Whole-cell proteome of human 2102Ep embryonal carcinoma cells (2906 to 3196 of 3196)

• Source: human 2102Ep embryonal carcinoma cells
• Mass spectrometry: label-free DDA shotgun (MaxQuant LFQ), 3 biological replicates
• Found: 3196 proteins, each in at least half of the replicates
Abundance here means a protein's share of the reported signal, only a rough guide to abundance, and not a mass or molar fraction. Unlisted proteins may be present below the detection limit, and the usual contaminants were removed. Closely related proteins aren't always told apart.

• STAM-binding protein (STAMBP); 6.7 ppm
• Tetratricopeptide repeat protein 19, mitochondrial (TTC19); 6.7 ppm
• Cold-inducible RNA-binding protein (CIRBP); 6.6 ppm, detected in 2 of 3
• Retrotransposon Gag-like protein 8C (RTL8C/RTL8B); 6.6 ppm
• Eukaryotic translation initiation factor 4E-binding protein 2 (EIF4EBP2); 6.6 ppm
• ADP-ribosylation factor-binding protein GGA3 (GGA3); 6.6 ppm
• Actin-binding protein WASF2 (WASF2); 6.6 ppm
• Protein regulator of cytokinesis 1 (PRC1); 6.6 ppm, detected in 2 of 3
• Small ribosomal subunit protein mS31 (MRPS31); 6.6 ppm
• Eukaryotic translation initiation factor 4E type 2 (EIF4E2); 6.6 ppm, detected in 2 of 3
• Alanine--tRNA ligase, mitochondrial (AARS2); 6.6 ppm
• Prostacyclin synthase (PTGIS); 6.6 ppm, detected in 2 of 3
• Protoporphyrinogen oxidase (PPOX); 6.5 ppm
• Type 1 phosphatidylinositol 4,5-bisphosphate 4-phosphatase (PIP4P1); 6.5 ppm, detected in 2 of 3
• Engulfment and cell motility protein 2 (ELMO2); 6.5 ppm
• Guanine nucleotide-binding protein G(q) subunit alpha (GNAQ); 6.5 ppm, detected in 2 of 3
• Diacylglycerol lipase-beta (DAGLB); 6.4 ppm
• Nucleolar pre-ribosomal-associated protein 1 (URB1); 6.4 ppm
• TATA-binding protein-associated factor 172 (BTAF1); 6.4 ppm
• Ubiquitin carboxyl-terminal hydrolase isozyme L5 (UCHL5); 6.4 ppm, detected in 2 of 3
• Acyl-CoA synthetase short-chain family member 3, mitochondrial (ACSS3); 6.4 ppm, detected in 2 of 3
• cAMP-dependent protein kinase catalytic subunit alpha (PRKACA); 6.4 ppm, detected in 2 of 3
• Hypoxia-inducible factor 1-alpha inhibitor (HIF1AN); 6.3 ppm
• Serine/threonine-protein kinase TBK1 (TBK1); 6.3 ppm
• Echinoderm microtubule-associated protein-like 2 (EML2); 6.3 ppm
• Leukocyte elastase inhibitor (SERPINB1); 6.3 ppm
• POU domain, class 5, transcription factor 1 (POU5F1/POU5F1B); 6.3 ppm, detected in 2 of 3
• tRNA (guanine-N(7)-)-methyltransferase non-catalytic subunit WDR4 (WDR4); 6.3 ppm, detected in 2 of 3
• Integrator complex subunit 3 (INTS3); 6.2 ppm
• Protein IMPACT (IMPACT); 6.2 ppm
• Kinesin-like protein KIF21A (KIF21A); 6.2 ppm, detected in 2 of 3
• Protein PALS2 (PALS2); 6.2 ppm, detected in 2 of 3
• Thioredoxin-like protein 4A (TXNL4A); 6.2 ppm
• Transmembrane protein 126A (TMEM126A); 6.2 ppm, detected in 2 of 3
• Aurora kinase B (AURKB); 6.2 ppm
• Tissue alpha-L-fucosidase (FUCA1); 6.1 ppm
• POU domain, class 2, transcription factor 1 (POU2F1/POU2F3/POU2F2); 6.1 ppm
• Protein pelota homolog (PELO); 6.1 ppm
• Mitochondrial fission factor (MFF); 6.1 ppm
• General transcription factor 3C polypeptide 5 (GTF3C5); 6.1 ppm
• 4'-phosphopantetheine phosphatase (PANK4); 6.1 ppm
• Dihydrofolate reductase (DHFR); 6 ppm, detected in 2 of 3
• Centrosomal protein of 290 kDa (CEP290); 6 ppm, detected in 2 of 3
• Gamma-interferon-inducible lysosomal thiol reductase (IFI30); 6 ppm, detected in 2 of 3
• Cytosolic arginine sensor for mTORC1 subunit 2 (CASTOR2/CASTOR1); 6 ppm
• Solute carrier family 12 member 4 (SLC12A4/SLC12A6); 6 ppm
• NF-kappa-B-repressing factor (NKRF); 6 ppm
• Large ribosomal subunit protein uL22m (MRPL22); 6 ppm, detected in 2 of 3
• Cysteine desulfurase (NFS1); 6 ppm, detected in 2 of 3
• GPI-anchor transamidase component PIGS (PIGS); 6 ppm, detected in 2 of 3
• Ribosomal oxygenase 1 (RIOX1); 6 ppm, detected in 2 of 3
• Serine/threonine-protein kinase N2 (PKN2); 6 ppm
• Angio-associated migratory cell protein (AAMP); 6 ppm, detected in 2 of 3
• 5-hydroxymethyl-dUMP N-hydrolase (DNPH1); 6 ppm, detected in 2 of 3
• Ankyrin repeat and KH domain-containing protein 1 (ANKHD1/ANKRD17); 5.9 ppm
• Y-box-binding protein 2 (YBX2); 5.9 ppm, detected in 2 of 3
• Regulator of nonsense transcripts 2 (UPF2); 5.9 ppm
• ADP-ribosylation factor-like protein 8A (ARL8A); 5.9 ppm, detected in 2 of 3
• Derlin-1 (DERL1); 5.9 ppm, detected in 2 of 3
• EKC/KEOPS complex subunit GON7 (GON7); 5.9 ppm, detected in 2 of 3
• Thioredoxin-related transmembrane protein 4 (TMX4); 5.9 ppm
• Cytochrome c oxidase assembly protein COX20, mitochondrial (COX20); 5.9 ppm, detected in 2 of 3
• SURP and G-patch domain-containing protein 2 (SUGP2); 5.9 ppm, detected in 2 of 3
• Fructosamine-3-kinase (FN3K); 5.8 ppm, detected in 2 of 3
• CCR4-NOT transcription complex subunit 10 (CNOT10); 5.8 ppm
• Vesicle-associated membrane protein 7 (VAMP7); 5.8 ppm
• CCA tRNA nucleotidyltransferase 1, mitochondrial (TRNT1); 5.8 ppm, detected in 2 of 3
• PCI domain-containing protein 2 (PCID2); 5.8 ppm, detected in 2 of 3
• Catalase (CAT); 5.8 ppm, detected in 2 of 3
• Exocyst complex component 7 (EXOC7); 5.8 ppm
• Coiled-coil domain-containing protein 91 (CCDC91); 5.8 ppm, detected in 2 of 3
• Negative elongation factor E (NELFE); 5.8 ppm
• Haloacid dehalogenase-like hydrolase domain-containing protein 2 (HDHD2); 5.7 ppm
• von Willebrand factor A domain-containing protein 5A (VWA5A); 5.7 ppm
• Autophagy protein 5 (ATG5); 5.7 ppm
• Tetratricopeptide repeat protein 27 (TTC27); 5.7 ppm
• F-box only protein 21 (FBXO21); 5.7 ppm
• Small integral membrane protein 20 (SMIM20); 5.7 ppm
• Protein zwilch homolog (ZWILCH); 5.7 ppm
• Pre-mRNA-splicing factor ATP-dependent RNA helicase PRP16 (DHX38); 5.7 ppm
• Retinoblastoma-binding protein 5 (RBBP5); 5.7 ppm
• WASH complex subunit 2C (WASHC2C/WASHC2A); 5.7 ppm, detected in 2 of 3
• Peroxisomal membrane protein PEX14 (PEX14); 5.7 ppm, detected in 2 of 3
• Histone-lysine N-methyltransferase EHMT2 (EHMT2); 5.6 ppm
• Lipid droplet-regulating VLDL assembly factor AUP1 (AUP1); 5.6 ppm
• Sorting nexin-18 (SNX18); 5.6 ppm
• Immediate early response 3-interacting protein 1 (IER3IP1); 5.6 ppm
• Craniofacial development protein 1 (CFDP1); 5.6 ppm, detected in 2 of 3
• Proteasomal ATPase-associated factor 1 (PAAF1); 5.5 ppm, detected in 2 of 3
• TELO2-interacting protein 1 homolog (TTI1); 5.5 ppm
• Phosphatidylinositol 4-phosphate 3-kinase C2 domain-containing subunit alpha (PIK3C2A); 5.5 ppm
• Inactive hydroxysteroid dehydrogenase-like protein 1 (HSDL1); 5.5 ppm
• Vitamin K-dependent gamma-carboxylase (GGCX); 5.5 ppm
• Integrator complex assembly factor BRAT1 (BRAT1); 5.5 ppm
• Mitochondrial chaperone BCS1 (BCS1L); 5.4 ppm
• DDRGK domain-containing protein 1 (DDRGK1); 5.4 ppm, detected in 2 of 3
• GSK3B-interacting protein (GSKIP); 5.4 ppm, detected in 2 of 3
• Calcium/calmodulin-dependent protein kinase type II subunit gamma (CAMK2G); 5.4 ppm
• Selenoprotein M (SELENOM); 5.3 ppm
• Collagen alpha-1(I) chain (COL1A1); 5.3 ppm, detected in 2 of 3
• Ras-related protein Rab-4A (RAB4A); 5.3 ppm
• Integrin alpha-V (ITGAV); 5.3 ppm, detected in 2 of 3
• Maleylacetoacetate isomerase (GSTZ1); 5.3 ppm, detected in 2 of 3
• Cyclin-dependent kinase 5 (CDK5); 5.3 ppm
• E3 ubiquitin-protein ligase UHRF1 (UHRF1); 5.3 ppm, detected in 2 of 3
• Esterase OVCA2 (OVCA2); 5.3 ppm
• Anion exchange protein 2 (SLC4A2); 5.3 ppm
• CDKN2A-interacting protein (CDKN2AIP); 5.3 ppm
• Cilia- and flagella-associated protein 298 (CFAP298); 5.3 ppm, detected in 2 of 3
• Proline-rich protein PRCC (PRCC); 5.2 ppm
• CCR4-NOT transcription complex subunit 7 (CNOT7); 5.2 ppm
• GDH/6PGL endoplasmic bifunctional protein (H6PD); 5.2 ppm, detected in 2 of 3
• Sialate O-acetylesterase (SIAE); 5.2 ppm
• SPRY domain-containing protein 4 (SPRYD4); 5.1 ppm
• Segment polarity protein dishevelled homolog DVL-2 (DVL2); 5.1 ppm
• Ribonuclease P protein subunit p40 (RPP40); 5.1 ppm
• 5'-nucleotidase domain-containing protein 2 (NT5DC2); 5.1 ppm, detected in 2 of 3
• Eukaryotic translation initiation factor 2D (EIF2D); 5.1 ppm
• Regulator of G-protein signaling 10 (RGS10); 5.1 ppm
• Carbonic anhydrase 4 (CA4); 5.1 ppm
• Torsin-1B (TOR1B); 5.1 ppm
• ATP-dependent RNA helicase DDX51 (DDX51); 5 ppm
• ADP-ribose glycohydrolase MACROD1 (MACROD1); 5 ppm
• Beta-2-syntrophin (SNTB2); 5 ppm
• Serine/threonine-protein phosphatase 1 regulatory subunit 10 (PPP1R10); 5 ppm
• Lysophospholipid acyltransferase 5 (LPCAT3); 5 ppm
• Large ribosomal subunit protein mL55 (MRPL55); 5 ppm, detected in 2 of 3
• Sterol O-acyltransferase 1 (SOAT1); 5 ppm, detected in 2 of 3
• Proteasome activator complex subunit 4 (PSME4); 4.9 ppm
• Xaa-Pro aminopeptidase 3 (XPNPEP3); 4.9 ppm
• U4/U6.U5 tri-snRNP-associated protein 1 (SART1); 4.9 ppm, detected in 2 of 3
• Origin recognition complex subunit 5 (ORC5); 4.9 ppm
• Large ribosomal subunit protein uL14m (MRPL14); 4.9 ppm
• Uveal autoantigen with coiled-coil domains and ankyrin repeats (UACA); 4.8 ppm, detected in 2 of 3
• Ergosterol biosynthetic protein 28 homolog (ERG28); 4.8 ppm, detected in 2 of 3
• ER membrane protein complex subunit 4 (EMC4); 4.8 ppm, detected in 2 of 3
• Dehydrogenase/reductase SDR family member 11 (DHRS11); 4.8 ppm
• Dimethyladenosine transferase (DIMT1); 4.8 ppm, detected in 2 of 3
• EH domain-containing protein 3 (EHD3); 4.8 ppm
• Kinetochore protein Nuf2 (NUF2); 4.8 ppm, detected in 2 of 3
• Pre-rRNA-processing protein TSR2 homolog (TSR2); 4.8 ppm
• Nucleolar protein 9 (NOP9); 4.7 ppm
• Protein-S-isoprenylcysteine O-methyltransferase (ICMT); 4.7 ppm, detected in 2 of 3
• THAP domain-containing protein 11 (THAP11); 4.7 ppm
• Protein Smaug homolog 2 (SAMD4B); 4.7 ppm, detected in 2 of 3
• Exocyst complex component 6B (EXOC6B); 4.7 ppm
• Non-structural maintenance of chromosomes element 3 homolog (NSMCE3); 4.6 ppm
• Mortality factor 4-like protein 2 (MORF4L2); 4.6 ppm, detected in 2 of 3
• Monocarboxylate transporter 4 (SLC16A3); 4.6 ppm, detected in 2 of 3
• BRISC complex subunit Abraxas 2 (ABRAXAS2); 4.5 ppm, detected in 2 of 3
• Stromal cell-derived factor 2-like protein 1 (SDF2L1); 4.5 ppm, detected in 2 of 3
• Rho guanine nucleotide exchange factor 10 (ARHGEF10); 4.5 ppm
• Ubiquitin-conjugating enzyme E2 Q1 (UBE2Q1); 4.5 ppm
• Spastin (SPAST); 4.5 ppm
• U3 small nucleolar ribonucleoprotein protein IMP4 (IMP4); 4.5 ppm
• Biogenesis of lysosome-related organelles complex 1 subunit 2 (BLOC1S2); 4.4 ppm, detected in 2 of 3
• Phosphatidate cytidylyltransferase, mitochondrial (TAMM41); 4.4 ppm, detected in 2 of 3
• GRIP1-associated protein 1 (GRIPAP1); 4.4 ppm
• Stearoyl-CoA desaturase (SCD); 4.4 ppm, detected in 2 of 3
• E3 ubiquitin-protein ligase ARIH2 (ARIH2); 4.4 ppm
• Gasdermin-E (GSDME); 4.4 ppm, detected in 2 of 3
• Vacuolar protein sorting-associated protein 51 homolog (VPS51); 4.4 ppm, detected in 2 of 3
• Protein MON2 homolog (MON2); 4.4 ppm
• E3 ubiquitin-protein ligase UBR1 (UBR1); 4.4 ppm, detected in 2 of 3
• Bromodomain-containing protein 1 (BRD1); 4.3 ppm
• RNA binding motif protein, X-linked-like-1 (RBMXL1); 4.2 ppm
• LisH domain-containing protein ARMC9 (ARMC9); 4.2 ppm, detected in 2 of 3
• Tyrosyl-DNA phosphodiesterase 2 (TDP2); 4.2 ppm, detected in 2 of 3
• Major facilitator superfamily domain-containing protein 10 (MFSD10); 4.1 ppm
• Deoxyribonuclease TATDN1 (TATDN1); 4.1 ppm
• Vacuolar protein sorting-associated protein 41 homolog (VPS41); 4.1 ppm, detected in 2 of 3
• Vacuolar protein sorting-associated protein 33A (VPS33A); 4.1 ppm
• Gem-associated protein 6 (GEMIN6); 4.1 ppm, detected in 2 of 3
• Cyclin-dependent kinase inhibitor 2A (CDKN2A); 4.1 ppm, detected in 2 of 3
• Huntingtin (HTT); 4 ppm
• Serine/threonine-protein kinase PRP4 homolog (PRP4K); 4 ppm, detected in 2 of 3
• Vitamin K epoxide reductase complex subunit 1-like protein 1 (VKORC1L1); 4 ppm
• Sex comb on midleg-like protein 2 (SCML2); 4 ppm, detected in 2 of 3
• COMM domain-containing protein 2 (COMMD2); 4 ppm
• Serine/threonine-protein kinase RIO2 (RIOK2); 4 ppm, detected in 2 of 3
• Medium-chain acyl-CoA ligase ACSF2, mitochondrial (ACSF2); 4 ppm, detected in 2 of 3
• Glycosyltransferase 8 domain-containing protein 1 (GLT8D1); 3.9 ppm, detected in 2 of 3
• Chromosome transmission fidelity protein 18 homolog (CHTF18); 3.9 ppm, detected in 2 of 3
• Glutamine amidotransferase-like class 1 domain-containing protein 1 (GATD1); 3.9 ppm
• Protein KRI1 homolog (KRI1); 3.9 ppm, detected in 2 of 3
• Alpha-ketoglutarate-dependent dioxygenase alkB homolog 7, mitochondrial (ALKBH7); 3.8 ppm, detected in 2 of 3
• ATP-dependent DNA helicase DDX31 (DDX31); 3.8 ppm
• Mitochondrial import inner membrane translocase subunit Tim9 (TIMM9); 3.8 ppm, detected in 2 of 3
• SCY1-like protein 2 (SCYL2); 3.8 ppm, detected in 2 of 3
• Protein NDRG3 (NDRG3); 3.7 ppm, detected in 2 of 3
• Prostaglandin reductase 2 (PTGR2); 3.7 ppm, detected in 2 of 3
• SLC35A4 upstream open reading frame protein (SLC35A4); 3.7 ppm, detected in 2 of 3
• ATPase family AAA domain-containing protein 3B (ATAD3B); 3.7 ppm, detected in 2 of 3
• Tubulin-specific chaperone C (TBCC); 3.6 ppm, detected in 2 of 3
• 2-(3-amino-3-carboxypropyl)histidine synthase subunit 1 (DPH1); 3.6 ppm, detected in 2 of 3
• Phosphopantothenate--cysteine ligase (PPCS); 3.6 ppm
• Multiple inositol polyphosphate phosphatase 1 (MINPP1); 3.6 ppm, detected in 2 of 3
• E3 ubiquitin-protein ligase TRIM22 (TRIM22); 3.6 ppm
• Ubiquinone biosynthesis protein COQ9, mitochondrial (COQ9); 3.6 ppm
• High mobility group protein 20A (HMG20A); 3.6 ppm
• V-type proton ATPase subunit F (ATP6V1F); 3.5 ppm, detected in 2 of 3
• Golgin subfamily B member 1 (GOLGB1); 3.5 ppm, detected in 2 of 3
• Mitochondrial ribonuclease P catalytic subunit (PRORP); 3.5 ppm
• MTOR-associated protein MEAK7 (MEAK7); 3.5 ppm, detected in 2 of 3
• Signal transducer and activator of transcription 6 (STAT6); 3.5 ppm
• Protein LZIC (LZIC); 3.5 ppm
• Glutaminyl-peptide cyclotransferase-like protein (QPCTL); 3.5 ppm
• Golgi pH regulator B (GPR89B/GPR89A); 3.4 ppm
• SNARE-associated protein Snapin (SNAPIN); 3.4 ppm, detected in 2 of 3
• Pre-mRNA-processing factor 17 (CDC40); 3.4 ppm, detected in 2 of 3
• Ras-related protein Rab-43 (RAB43); 3.4 ppm
• Developmental pluripotency-associated protein 2 (DPPA2); 3.4 ppm
• Gamma-adducin (ADD3); 3.4 ppm, detected in 2 of 3
• tRNA (guanine(10)-N(2))-methyltransferase TRMT11 (TRMT11); 3.3 ppm
• Alpha-1,3/1,6-mannosyltransferase ALG2 (ALG2); 3.3 ppm, detected in 2 of 3
• Ubiquitin-protein ligase E3C (UBE3C); 3.3 ppm
• 1-phosphatidylinositol 4,5-bisphosphate phosphodiesterase delta-1 (PLCD1); 3.3 ppm, detected in 2 of 3
• Ubiquitin carboxyl-terminal hydrolase 8 (USP8); 3.3 ppm, detected in 2 of 3
• Mevalonate kinase (MVK); 3.3 ppm, detected in 2 of 3
• Vacuolar protein sorting-associated protein 26C (VPS26C); 3.3 ppm, detected in 2 of 3
• RAC-alpha serine/threonine-protein kinase (AKT1); 3.3 ppm, detected in 2 of 3
• DENN domain-containing protein 10 (DENND10/DENND10P1); 3.3 ppm, detected in 2 of 3
• Glycogen synthase kinase-3 alpha (GSK3A); 3.2 ppm, detected in 2 of 3
• Immunity-related GTPase family Q protein (IRGQ); 3.2 ppm, detected in 2 of 3
• Ubiquitin carboxyl-terminal hydrolase 19 (USP19); 3.2 ppm, detected in 2 of 3
• Tissue-type plasminogen activator (PLAT); 3.2 ppm, detected in 2 of 3
• Probable helicase with zinc finger domain (HELZ); 3.1 ppm
• Non-structural maintenance of chromosomes element 4 homolog A (NSMCE4A); 3.1 ppm, detected in 2 of 3
• Telomerase Cajal body protein 1 (WRAP53); 3.1 ppm
• Protein Hook homolog 3 (HOOK3); 3.1 ppm, detected in 2 of 3
• Dimethyladenosine transferase 1, mitochondrial (TFB1M); 3.1 ppm, detected in 2 of 3
• Corrinoid adenosyltransferase MMAB (MMAB); 3 ppm, detected in 2 of 3
• U8 snoRNA-decapping enzyme (NUDT16); 3 ppm, detected in 2 of 3
• Serine/arginine-rich splicing factor 4 (SRSF4); 3 ppm, detected in 2 of 3
• Large ribosomal subunit protein mL66 (MRPS18A); 3 ppm, detected in 2 of 3
• RNA polymerase-associated protein RTF1 homolog (RTF1); 2.9 ppm, detected in 2 of 3
• DNA-directed RNA polymerase III subunit RPC5 (POLR3E); 2.9 ppm, detected in 2 of 3
• Biorientation of chromosomes in cell division protein 1-like 1 (BOD1L1); 2.9 ppm
• N-alpha-acetyltransferase 35, NatC auxiliary subunit (NAA35); 2.8 ppm, detected in 2 of 3
• Lon protease homolog 2, peroxisomal (LONP2); 2.8 ppm
• Protein LYRIC (MTDH); 2.8 ppm, detected in 2 of 3
• CTP synthase 2 (CTPS2); 2.8 ppm
• tRNA (guanine(37)-N(1))-methyltransferase (TRMT5); 2.8 ppm, detected in 2 of 3
• Core-binding factor subunit beta (CBFB); 2.8 ppm, detected in 2 of 3
• Propionyl-CoA carboxylase alpha chain, mitochondrial (PCCA); 2.7 ppm, detected in 2 of 3
• Zinc finger protein 217 (ZNF217); 2.7 ppm
• Cadherin-3 (CDH3); 2.6 ppm, detected in 2 of 3
• Large ribosomal subunit protein mL62 (MRPL58); 2.6 ppm, detected in 2 of 3
• NAD(P)H oxidoreductase RTN4IP1, mitochondrial (RTN4IP1); 2.5 ppm, detected in 2 of 3
• Formin-like protein 2 (FMNL2/FMNL3); 2.5 ppm
• Protein Jumonji (JARID2); 2.5 ppm
• Cilia- and flagella-associated protein 46 (CFAP46); 2.4 ppm
• COMM domain-containing protein 10 (COMMD10); 2.4 ppm
• Diphthine--ammonia ligase (DPH6); 2.4 ppm, detected in 2 of 3
• Lipid droplet-associated hydrolase (LDAH); 2.4 ppm
• Probable aminopeptidase NPEPL1 (NPEPL1); 2.3 ppm, detected in 2 of 3
• La-related protein 6 (LARP6); 2.3 ppm, detected in 2 of 3
• Tetratricopeptide repeat protein 39C (TTC39C); 2.3 ppm, detected in 2 of 3
• Nicotinamide/nicotinic acid mononucleotide adenylyltransferase 1 (NMNAT1); 2.2 ppm, detected in 2 of 3
• DNA-directed RNA polymerase III subunit RPC3 (POLR3C); 2.2 ppm, detected in 2 of 3
• SUN domain-containing protein 2 (SUN2); 2.2 ppm, detected in 2 of 3
• mRNA export factor GLE1 (GLE1); 2.2 ppm, detected in 2 of 3
• Pre-mRNA-splicing factor CWC22 homolog (CWC22); 2.2 ppm
• Mitochondrial tRNA methylthiotransferase CDK5RAP1 (CDK5RAP1); 2.1 ppm
• Mediator of RNA polymerase II transcription subunit 18 (MED18); 2.1 ppm, detected in 2 of 3
• Regulatory-associated protein of mTOR (RPTOR); 2.1 ppm, detected in 2 of 3
• GrpE protein homolog 2, mitochondrial (GRPEL2); 1.9 ppm, detected in 2 of 3
• Mediator of RNA polymerase II transcription subunit 24 (MED24); 1.9 ppm, detected in 2 of 3
• Myotubularin-related protein 5 (SBF1); 1.9 ppm
• DNA mismatch repair protein Msh3 (MSH3); 1.9 ppm, detected in 2 of 3
• Conserved oligomeric Golgi complex subunit 3 (COG3); 1.9 ppm, detected in 2 of 3
• Probable arginine--tRNA ligase, mitochondrial (RARS2); 1.8 ppm, detected in 2 of 3
• Novel acetylcholine receptor chaperone (TMEM35A); 1.7 ppm, detected in 2 of 3
• Vacuolar protein sorting-associated protein 33B (VPS33B); 1.6 ppm, detected in 2 of 3
• Ras-related protein Rab-31 (RAB31/RAB22A); 1.6 ppm, detected in 2 of 3
• Follistatin-related protein 1 (FSTL1); 1.6 ppm, detected in 2 of 3
• DCN1-like protein 5 (DCUN1D5); 1.5 ppm, detected in 2 of 3
• Platelet-derived growth factor receptor beta (PDGFRB); 1.4 ppm, detected in 2 of 3
• E3 SUMO-protein ligase ZBED1 (ZBED1); 1.4 ppm
• Ribosome biogenesis protein NOP53 (NOP53); 1.4 ppm, detected in 2 of 3
• Serine protease HTRA1 (HTRA1); 1.4 ppm, detected in 2 of 3
• Activating signal cointegrator 1 complex subunit 2 (ASCC2); 1.3 ppm
• Neuropilin-2 (NRP2); 1.3 ppm, detected in 2 of 3
• BAG family molecular chaperone regulator 4 (BAG4); 1.3 ppm, detected in 2 of 3
• Glucoside xylosyltransferase 1 (GXYLT1); 1.2 ppm
• Centromere protein X (CENPX); 1.2 ppm, detected in 2 of 3
• General transcription factor IIF subunit 2 (GTF2F2); 1.1 ppm, detected in 2 of 3
• Translation initiation factor eIF2 assembly protein (CDC123); 1.1 ppm, detected in 2 of 3
• HIG1 domain family member 1A, mitochondrial (HIGD1A); 1.1 ppm, detected in 2 of 3
• Surfeit locus protein 1 (SURF1); 1 ppm, detected in 2 of 3
• Selenocysteine lyase (SCLY); 0.64 ppm, detected in 2 of 3